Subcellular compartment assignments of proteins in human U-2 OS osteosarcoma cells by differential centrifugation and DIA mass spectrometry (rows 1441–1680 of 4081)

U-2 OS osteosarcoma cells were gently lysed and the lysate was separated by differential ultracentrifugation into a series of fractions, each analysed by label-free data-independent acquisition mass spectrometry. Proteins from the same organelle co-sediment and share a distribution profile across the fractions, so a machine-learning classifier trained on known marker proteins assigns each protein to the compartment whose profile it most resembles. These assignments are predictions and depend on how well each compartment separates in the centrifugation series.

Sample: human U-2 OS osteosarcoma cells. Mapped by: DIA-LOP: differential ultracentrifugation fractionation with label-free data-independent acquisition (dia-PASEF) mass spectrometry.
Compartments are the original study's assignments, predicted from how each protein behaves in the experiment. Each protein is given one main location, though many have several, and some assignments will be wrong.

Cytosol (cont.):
NAD-dependent protein deacetylase sirtuin-1 (SIRT1)
S-phase kinase-associated protein 1 (SKP1)
Kanadaptin (SLC4A1AP)
STE20-like serine/threonine-protein kinase (SLK)
SWI/SNF-related matrix-associated actin-dependent regulator of chromatin subfamily A containing DEAD/H box 1 (SMARCAD1): UniProt's location: nucleus and chromosome
Guanine nucleotide exchange protein SMCR8 (SMCR8)
Spermine synthase (SMS)
N-lysine methyltransferase SMYD2 (SMYD2)
Protein-lysine N-trimethyltransferase SMYD5 (SMYD5)
Gamma-synuclein (SNCG)
Sorting nexin-1 (SNX1): UniProt's location: endosome membrane and Golgi
Sorting nexin-15 (SNX15)
Sorting nexin-18 (SNX18)
Sorting nexin-2 (SNX2): UniProt's location: early endosome membrane and cell projection
Sorting nexin-21 (SNX21)
Sorting nexin-5 (SNX5)
Superoxide dismutase [Cu-Zn] (SOD1)
Sorbitol dehydrogenase (SORD): UniProt's location: mitochondrion and cell projection
Transcription factor SOX-9 (SOX9): UniProt's location: nucleus
Nuclear autoantigen Sp-100 (SP100)
Sperm-associated antigen 1 (SPAG1)
C-Jun-amino-terminal kinase-interacting protein 4 (SPAG9)
Spartin (SPART)
Sepiapterin reductase (SPR)
Sequestosome-1 (SQSTM1)
Sorcin (SRI)
Spermidine synthase (SRM)
Signal recognition particle 19 kDa protein (SRP19)
Signal recognition particle subunit SRP68 (SRP68)
Signal recognition particle subunit SRP72 (SRP72)
Serine racemase (SRR)
Sulfiredoxin-1 (SRXN1)
Lupus La protein (SSB): UniProt's location: nucleus
Protein phosphatase Slingshot homolog 3 (SSH3)
Microtubule nucleation factor SSNA1 (SSNA1)
FACT complex subunit SSRP1 (SSRP1): UniProt's location: nucleus and nucleolus
RNA polymerase II subunit A C-terminal domain phosphatase SSU72 (SSU72)
Putative protein FAM10A4 (ST13P4)
Putative protein FAM10A5 (ST13P5)
STAM-binding protein (STAMBP)
StAR-related lipid transfer protein 7, mitochondrial (STARD7): UniProt's location: mitochondrion
Signal transducer and activator of transcription 3 (STAT3)
Signal transducer and activator of transcription 5B (STAT5B)
Stress-induced-phosphoprotein 1 (STIP1)
Serine/threonine-protein kinase 26 (STK26)
Serine/threonine-protein kinase 38-like (STK38L)
Serine/threonine-protein kinase 4 (STK4)
Stathmin (STMN1)
Stathmin-2 (STMN2)
STE20-related kinase adapter protein alpha (STRADA)
Syntaxin-binding protein 4 (STXBP4)
Activated RNA polymerase II transcriptional coactivator p15 (SUB1): UniProt's location: nucleus
Protein SGT1 homolog (SUGT1)
Sulfotransferase 1A1 (SULT1A1)
Small ubiquitin-related modifier 3 (SUMO3)
FACT complex subunit SPT16 (SUPT16H): UniProt's location: nucleus and chromosome
Transcription elongation factor SPT4 (SUPT4H1): UniProt's location: nucleus
Transcription elongation factor SPT5 (SUPT5H): UniProt's location: nucleus
Transcription elongation factor SPT6 (SUPT6H): UniProt's location: nucleus
STAGA complex 65 subunit gamma (SUPT7L): UniProt's location: nucleus
Surfeit locus protein 2 (SURF2)
Switch-associated protein 70 (SWAP70)
Synapse-associated protein 1 (SYAP1)
Nesprin-1 (SYNE1)
Transforming acidic coiled-coil-containing protein 3 (TACC3)
Transgelin (TAGLN)
Transgelin-2 (TAGLN2)
Transaldolase (TALDO1)
Threonine--tRNA ligase 1, cytoplasmic (TARS1)
Threonine--tRNA ligase 2, cytoplasmic (TARS3)
Deoxyribonuclease TATDN1 (TATDN1): UniProt's location: nucleus
TBC1 domain family member 13 (TBC1D13)
TBC1 domain family member 15 (TBC1D15)
TBC1 domain family member 17 (TBC1D17)
TBC1 domain family member 23 (TBC1D23)
TBC1 domain family member 2B (TBC1D2B): UniProt's location: early endosome
TBC1 domain family member 9B (TBC1D9B): UniProt's location: membrane
Tubulin-specific chaperone A (TBCA)
Tubulin-folding cofactor B (TBCB)
Tubulin-specific chaperone D (TBCD)
Tubulin-specific chaperone E (TBCE)
TATA box-binding protein-like 1 (TBPL1)
Transcription elongation factor A protein-like 1 (TCEAL1): UniProt's location: nucleus
Transcription elongation factor A protein-like 4 (TCEAL4): UniProt's location: nucleus
T-complex protein 11-like protein 1 (TCP11L1)
Protein TFG (TFG): UniProt's location: endoplasmic reticulum
Protein-glutamine gamma-glutamyltransferase 2 (TGM2)
Trimethylguanosine synthase (TGS1)
tRNA (32-2'-O)-methyltransferase regulator THADA (THADA)
Thimet oligopeptidase (THOP1)
THUMP domain-containing protein 1 (THUMPD1)
tRNA (guanine(6)-N(2))-methyltransferase THUMP3 (THUMPD3)
Fructose-2,6-bisphosphatase TIGAR (TIGAR)
Protein timeless homolog (TIMELESS): UniProt's location: nucleus and chromosome
TIP41-like protein (TIPRL)
Triokinase/FMN cyclase (TKFC)
Transketolase (TKT)
Transducin-like enhancer protein 3 (TLE3): UniProt's location: nucleus
Talin-1 (TLN1)
Protein TMED8 (TMED8)
Tropomodulin-3 (TMOD3)
Troponin C, slow skeletal and cardiac muscles (TNNC1)
Transportin-1 (TNPO1)
Transportin-2 (TNPO2)
Transportin-3 (TNPO3)
Tensin-3 (TNS3): UniProt's location: cell junction and focal adhesion
Target of Myb1 membrane trafficking protein (TOM1)
Quinone oxidoreductase PIG3 (TP53I3)
Tumor protein D52 (TPD52)
Tumor protein D54 (TPD52L2)
Triosephosphate isomerase (TPI1)
Tropomyosin alpha-1 chain (TPM1)
Tropomyosin beta chain (TPM2)
Tropomyosin alpha-3 chain (TPM3)
Tropomyosin alpha-4 chain (TPM4)
Thiopurine S-methyltransferase (TPMT)
Tumor necrosis factor receptor type 1-associated DEATH domain protein (TRADD)
TNF receptor-associated factor 6 (TRAF6)
TRAF-type zinc finger domain-containing protein 1 (TRAFD1)
Trafficking protein particle complex subunit 3 (TRAPPC3): UniProt's location: Golgi and endoplasmic reticulum
Tripartite motif-containing protein 16 (TRIM16)
E3 ubiquitin-protein ligase TRIM21 (TRIM21)
E3 ubiquitin-protein ligase TRIM47 (TRIM47)
Tripartite motif-containing protein 5 (TRIM5)
E3 ubiquitin-protein ligase TRIM65 (TRIM65)
E3 ubiquitin-protein ligase TRIM68 (TRIM68)
Pachytene checkpoint protein 2 homolog (TRIP13)
tRNA (guanine(26)-N(2))-dimethyltransferase (TRMT1)
Multifunctional methyltransferase subunit TRM112-like protein (TRMT112)
tRNA (guanine(37)-N(1))-methyltransferase (TRMT5)
tRNA (adenine(58)-N(1))-methyltransferase non-catalytic subunit TRM6 (TRMT6): UniProt's location: nucleus
tRNA (adenine(58)-N(1))-methyltransferase catalytic subunit TRMT61A (TRMT61A): UniProt's location: nucleus
tRNA selenocysteine 1-associated protein 1 (TRNAU1AP)
TSC22 domain family protein 1 (TSC22D1)
TSC22 domain family protein 2 (TSC22D2)
TSC22 domain family protein 4 (TSC22D4)
tRNA-splicing endonuclease subunit Sen15 (TSEN15): UniProt's location: nucleus and nucleolus
tRNA-splicing endonuclease subunit Sen54 (TSEN54): UniProt's location: nucleus and nucleolus
Translin (TSN)
Translin-associated protein X (TSNAX)
Pre-rRNA-processing protein TSR2 homolog (TSR2)
Tetratricopeptide repeat protein 1 (TTC1)
Tetratricopeptide repeat protein 27 (TTC27)
Tetratricopeptide repeat protein 38 (TTC38)
Tetratricopeptide repeat protein 39C (TTC39C)
Tetratricopeptide repeat protein 4 (TTC4)
Tetratricopeptide repeat protein 5 (TTC5)
Tetratricopeptide repeat protein 9C (TTC9C)
Tubulin--tyrosine ligase (TTL)
Tubulin--tyrosine ligase-like protein 12 (TTLL12)
Alpha-tocopherol transfer protein-like (TTPAL)
Tubulin alpha-1C chain (TUBA1C)
Tubulin beta-2A chain (TUBB2A)
Tubulin beta-2B chain (TUBB2B)
Tubulin beta-3 chain (TUBB3)
Tubulin beta-4A chain (TUBB4A)
Tubulin beta-6 chain (TUBB6)
Speckle targeted PIP5K1A-regulated poly(A) polymerase (TUT1): UniProt's location: nucleus and nucleolus
Twinfilin-1 (TWF1)
Thioredoxin (TXN)
Thioredoxin domain-containing protein 17 (TXNDC17)
Thioredoxin reductase 1, cytoplasmic (TXNRD1)
Thymidylate synthase (TYMS)
tRNA wybutosine-synthesizing protein 5 (TYW5)
UDP-N-acetylhexosamine pyrophosphorylase (UAP1)
UDP-N-acetylhexosamine pyrophosphorylase-like protein 1 (UAP1L1)
Ubiquitin-like modifier-activating enzyme 1 (UBA1)
SUMO-activating enzyme subunit 2 (UBA2)
NEDD8-activating enzyme E1 catalytic subunit (UBA3)
Ubiquitin-like modifier-activating enzyme 5 (UBA5)
Ubiquitin-like modifier-activating enzyme 6 (UBA6)
Ubiquitin-associated domain-containing protein 1 (UBAC1)
Ubiquitin-associated protein 1 (UBAP1)
Ubiquitin-conjugating enzyme E2 C (UBE2C)
Ubiquitin-conjugating enzyme E2 D4 (UBE2D4)
Ubiquitin-conjugating enzyme E2 E2 (UBE2E2)
Ubiquitin-conjugating enzyme E2 G1 (UBE2G1)
Ubiquitin-conjugating enzyme E2 H (UBE2H)
Ubiquitin-conjugating enzyme E2 K (UBE2K)
Ubiquitin-conjugating enzyme E2 L3 (UBE2L3)
Ubiquitin/ISG15-conjugating enzyme E2 L6 (UBE2L6)
NEDD8-conjugating enzyme Ubc12 (UBE2M)
Ubiquitin-conjugating enzyme E2 N (UBE2N)
(E3-independent) E2 ubiquitin-conjugating enzyme (UBE2O)
Ubiquitin-conjugating enzyme E2 Q1 (UBE2Q1)
Ubiquitin-conjugating enzyme E2 R2 (UBE2R2)
Ubiquitin-conjugating enzyme E2 T (UBE2T): UniProt's location: nucleus
Ubiquitin-conjugating enzyme E2 variant 2 (UBE2V2)
Ubiquitin-conjugating enzyme E2 Z (UBE2Z)
Ubiquitin conjugation factor E4 B (UBE4B)
Ubiquitin-like protein 4A (UBL4A)
Ubiquitin-like protein 7 (UBL7)
Ubiquilin-1 (UBQLN1)
Ubiquilin-2 (UBQLN2)
Ubiquilin-4 (UBQLN4)
E3 ubiquitin-protein ligase UBR1 (UBR1)
E3 ubiquitin-protein ligase UBR2 (UBR2): UniProt's location: nucleus and chromosome
E3 ubiquitin-protein ligase UBR3 (UBR3): UniProt's location: membrane
E3 ubiquitin-protein ligase UBR5 (UBR5)
Putative E3 ubiquitin-protein ligase UBR7 (UBR7)
UBX domain-containing protein 1 (UBXN1)
UBX domain-containing protein 2A (UBXN2A)
UBX domain-containing protein 6 (UBXN6)
UBX domain-containing protein 7 (UBXN7): UniProt's location: nucleus
Ubiquitin carboxyl-terminal hydrolase isozyme L3 (UCHL3)
Uridine-cytidine kinase 2 (UCK2)
Uridine-cytidine kinase-like 1 (UCKL1)
Ubiquitin-conjugating enzyme E2 variant 3 (UEVLD)
UDP-glucose 6-dehydrogenase (UGDH)
UTP--glucose-1-phosphate uridylyltransferase (UGP2)
Uridine 5'-monophosphate synthase (UMPS)
Protein unc-119 homolog A (UNC119)
Protein unc-45 homolog A (UNC45A)
Uridine phosphorylase 1 (UPP1)
Ubiquitin-related modifier 1 (URM1)
Uroporphyrinogen decarboxylase (UROD)
General vesicular transport factor p115 (USO1)
Ubiquitin carboxyl-terminal hydrolase 11 (USP11)
Ubiquitin carboxyl-terminal hydrolase 13 (USP13)
Ubiquitin carboxyl-terminal hydrolase 15 (USP15)
Ubiquitin carboxyl-terminal hydrolase 24 (USP24)
Ubiquitin carboxyl-terminal hydrolase 25 (USP25)
Ubiquitin carboxyl-terminal hydrolase 28 (USP28): UniProt's location: nucleus and nucleoplasm
Ubiquitin carboxyl-terminal hydrolase 34 (USP34)
Ubiquitin carboxyl-terminal hydrolase 4 (USP4)
Ubiquitin carboxyl-terminal hydrolase 47 (USP47)
Ubiquitin carboxyl-terminal hydrolase 5 (USP5)
Ubiquitin carboxyl-terminal hydrolase 9X (USP9X)
Valine--tRNA ligase (VARS1)
Synaptic vesicle membrane protein VAT-1 homolog-like (VAT1L)
Guanine nucleotide exchange factor VAV2 (VAV2)
Prefoldin subunit 3 (VBP1)
Vinculin (VCL)
Transitional endoplasmic reticulum ATPase (VCP)
Deubiquitinating protein VCPIP1 (VCPIP1)
von Hippel-Lindau disease tumor suppressor (VHL)
Vacuolar protein sorting-associated protein 37A (VPS37A): UniProt's location: late endosome membrane and nucleus
Vacuolar protein sorting-associated protein 37C (VPS37C): UniProt's location: late endosome membrane
Vacuolar protein sorting-associated protein 4A (VPS4A)
Vacuolar protein sorting-associated protein 4B (VPS4B): UniProt's location: late endosome membrane